At5g65950 (Response to Oligogalacturonide-2) in Arabidopsis thaliana

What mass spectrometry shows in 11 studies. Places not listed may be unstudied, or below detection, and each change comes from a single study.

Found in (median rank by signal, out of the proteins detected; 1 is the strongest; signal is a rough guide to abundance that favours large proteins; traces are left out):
• whole plant  no. 1600 of 7700 (2 studies, 340 to 2900)
• cell suspension culture  no. 1800 of 4800 (1 study)
• leaf  no. 1500 of 2600 (1 study)
• seedling  no. 3000 of 6200 (2 studies, 2300 to 3800)
• root  no. 3400 of 7600 (3 studies, 2000 to 4100)
• shoot  no. 3500 of 6100 (2 studies, 3000 to 4100)

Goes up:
• pNHP1 line vs wild type [leaves of 28-day-old Arabidopsis thaliana plants]: 2.5-fold (n=3)
• pNHP2 line vs wild type [leaves of 28-day-old Arabidopsis thaliana plants]: 2.8-fold (n=3)
• nitrogen starvation vs control with nitrogen, in atg8 nine-gene mutant [Arabidopsis thaliana plants]: 1.7-fold (n=4)

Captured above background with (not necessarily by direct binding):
• 5PCP-InsP5 bead pull-down vs control beads [roots of 3-week-old Arabidopsis thaliana seedlings]: quantified only in InsP7 analog beads (n=2)
• 5PCP-InsP5 bead pull-down vs control beads [shoots of 3-week-old Arabidopsis thaliana seedlings]: quantified only in InsP7 analog beads (n=2)